# Pseudomonas aeruginosa PA14_29150, CENP-V/GFA domain-containing protein [A0A0H2ZCF9]

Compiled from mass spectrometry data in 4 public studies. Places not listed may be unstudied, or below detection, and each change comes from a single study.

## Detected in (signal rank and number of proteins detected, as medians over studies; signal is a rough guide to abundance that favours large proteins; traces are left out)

pellicle biofilm [#1100 of 1800 (1 study)]
cultured cells [#1500 of 2400 (3 studies, 1200 to 1600)]

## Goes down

Pseudomonas aeruginosa UCBPP-PA14 cells in MOPS minimal medium; nutrient-replete growth vs 48 h nitrogen starvation: 6.3× (n=4)
Pseudomonas aeruginosa PA14 liquid cultures; 3 h vs 1 h of growth: 4× (n=4)
Pseudomonas aeruginosa PA14 liquid cultures; 6 h vs 1 h of growth: 1.7× (n=4)